Rattus norvegicus MICOS complex subunit MIC13 (Micos13)

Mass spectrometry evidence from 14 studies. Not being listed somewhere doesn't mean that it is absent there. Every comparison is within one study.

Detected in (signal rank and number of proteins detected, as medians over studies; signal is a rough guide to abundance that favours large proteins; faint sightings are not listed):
  atrial cardiomyocytes — no. 210 of 4400 (1 study)
  frontal cortex — no. 240 of 4800 (1 study)
  kidney tubules — no. 490 of 5900 (1 study)
  INS-1E cells — no. 800 of 10000 (1 study)
  bone marrow mesenchymal stromal cells — no. 840 of 7300 (1 study)
  cerebellum molecular layer — no. 740 of 5100 (1 study)
  glomerulus — no. 820 of 6200 (1 study)
  submandibular gland — no. 770 of 4700 (1 study)
  cerebellar white matter — no. 800 of 4900 (1 study)
  NR8383 cells — no. 930 of 6000 (1 study)
  kidney — no. 1600 of 6200 (2 studies, 420 to 2700)
  heart left ventricle — no. 1500 of 3300 (1 study)
  testis — no. 2200 of 4400 (2 studies, 1100 to 3400)
  neurointermediate lobe of pituitary — no. 3100 of 6800 (1 study)

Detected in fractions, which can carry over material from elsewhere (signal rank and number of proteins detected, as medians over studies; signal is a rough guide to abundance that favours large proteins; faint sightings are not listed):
  INS-1E cells, membranes — no. 320 of 9300 (1 study)
  INS-1E cells, nucleus — no. 510 of 9300 (1 study)

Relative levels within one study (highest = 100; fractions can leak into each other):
  fractions of INS-1E cells: membranes 100, nucleus 99, whole 36, cytoplasm 1

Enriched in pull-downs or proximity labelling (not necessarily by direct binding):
  anti-HA pull-downs from rat INS-1E cells; catalytically inactive Tent5a M1 pull-down vs uninduced control pull-down: quantified only in Tent5a M1 (n=4)

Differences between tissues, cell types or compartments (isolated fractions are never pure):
  Rattus norvegicus INS-1E cells; cytoplasm vs total lysate: 36-fold lower (n=3)
  Rattus norvegicus INS-1E cells; membrane fraction vs total lysate: 2.2-fold higher (n=3)
  Rattus norvegicus INS-1E cells; nucleus vs total lysate: 2.6-fold higher (n=3)
  Rattus norvegicus; tubules vs glomeruli, after ex vivo perifusion: 2.4-fold higher (n=3)
  Rattus norvegicus; lung vs kidney: 3.1-fold lower (n=4)